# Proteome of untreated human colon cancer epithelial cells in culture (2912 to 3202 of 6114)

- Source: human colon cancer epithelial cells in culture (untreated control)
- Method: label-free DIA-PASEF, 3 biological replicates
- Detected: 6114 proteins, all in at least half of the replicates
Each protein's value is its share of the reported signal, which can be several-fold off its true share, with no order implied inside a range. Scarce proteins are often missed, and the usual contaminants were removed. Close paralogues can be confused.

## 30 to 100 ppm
- AAAS
- ABT1
- ACAP2
- ACYP2
- ADGRE5
- AFG3L2
- AKT1
- ALKBH5
- AP2A2
- APPL1
- ARHGAP17
- ARHGAP4
- ARHGEF10
- ARHGEF2
- ARPC1A
- ARVCF
- ASCC2
- ASRGL1
- ATG4B
- AZI2
- BABAM1
- BABAM2
- BAZ2A
- BCAT2
- BIN1
- BOLA3
- BTAF1
- BUD23
- C1orf174
- C5orf22
- CAMK2G
- CCDC134
- CCS
- CDC16
- CDC27
- CDC40
- CDK4
- CDK6
- CELF1
- CENPT
- CEP170
- CEP43
- CHAF1A
- CHAF1B
- CHEK2
- CHLSN
- CISD2
- CMAS
- CNOT2
- COA7
- COX6C
- CPT2
- CRIP2
- CRIPT
- CSNK1D
- CUTC
- CWC22
- CXADR
- CYP51A1
- D2HGDH
- DARS2
- DAXX
- DCTN4
- DDAH2
- DDX10
- DDX50
- DGCR8
- DHCR7
- DHX40
- DIDO1
- DIP2B
- DLG1
- DNAJB6
- DNAJC2
- DPM3
- EDC3
- EGFR
- EIF2B5
- ELL
- ELP2
- ELP5
- EML3
- ENPP4
- FAH
- FAM241A
- FAM83H
- FERMT2
- FLOT1
- G2E3
- GAK
- GAN
- GATC
- GET4
- GLRX
- GMPPA
- GOLM1
- GOLPH3L
- GRIPAP1
- GTF3C4
- HEATR3
- HELLS
- HGH1
- HIF1AN
- HMBS
- HSDL1
- HSP90AA4P
- IFT27
- IKBIP
- INTS3
- ITCH
- JAGN1
- KIAA1143
- KIF15
- KLC4
- KLK6
- KNOP1
- KYAT3
- L2HGDH
- LARS2
- LIMS1
- LMAN1
- LNPK
- LRWD1
- MAOB
- MAP7D1
- MAPK14
- MAPRE2
- MAPT
- MCCC2
- MED25
- METTL1
- MLST8
- MMTAG2
- MMUT
- MORC3
- MPI
- MRM1
- MRPL20
- MRPL21
- MRPL42
- MTCH1
- MTHFS
- MYO18A
- MYO1E
- MYO9A
- MZT2A
- NAA20
- NCOA5
- NDUFA6
- NDUFAF4
- NDUFB1
- NDUFS4
- NECAP1
- NEDD4L
- NFKB2
- NGDN
- NIPBL
- NIT1
- NOL7
- NOL8
- NRF1
- NSUN5
- NTAQ1
- NUDT9
- NUP107
- OPA1
- ORC5
- OSGEP
- PALD1
- PARG
- PCCB
- PDIA5
- PDLIM3
- PDS5B
- PFKFB2
- PHIP
- PIK3R4
- PIP4K2A
- PITHD1
- PLP2
- PNISR
- PNKD
- POGZ
- POLR3A
- POLRMT
- PPCS
- PPFIA1
- PPHLN1
- PPP2R5E
- PRKAA1
- PRMT3
- PRORP
- PRUNE1
- PTPN12
- PUDP
- PURB
- QTRT1
- RAB12
- RAB3B
- RABGGTA
- RAMAC
- RAP1A
- RASAL2
- RBFOX2
- RBKS
- RBM34
- REPS2
- RER1
- RFK
- RIF1
- RIOX2
- RNASEH2C
- RNF14
- RPRD2
- RPTOR
- RRAGB
- RRM2B
- RSAD1
- RSF1
- RSRC1
- SAR1B
- SCAMP3
- SDE2
- SEC24B
- SEC61A1
- SELENON
- SENP3
- SFSWAP
- SH3BP1
- SH3PXD2B
- SIAE
- SIPA1L3
- SIRT5
- SKIC2
- SNX16
- SNX27
- SNX4
- SOCS6
- SORL1
- SOX9
- SPIN1
- SPTLC2
- SSR1
- STK32C
- STT3A
- STXBP1
- SUMF1
- SURF4
- SUZ12
- TAPBP
- TEX10
- TFB1M
- THOC6
- TIMM9
- TNFAIP8
- TOLLIP
- TOM1L1
- TOP2B
- TOX4
- TP53I3
- TPX2
- TRIM16
- TRIM26
- TRIOBP
- TRIP4
- TSEN34
- TSSC4
- TTC4
- TXN2
- UBE2A
- UBE2G1
- UBE2Q1
- UBE3C
- UBE4B
- UBQLN2
- UFSP2
- UQCC1
- USP13
- UTRN
- VCPIP1
- VPS33B
- VPS4A
- WASHC2A
- XAB2
- YJU2
- ZNF148
- ZNF316
- ZNF384
- ZNHIT2
- ZNRD2
- ZRSR2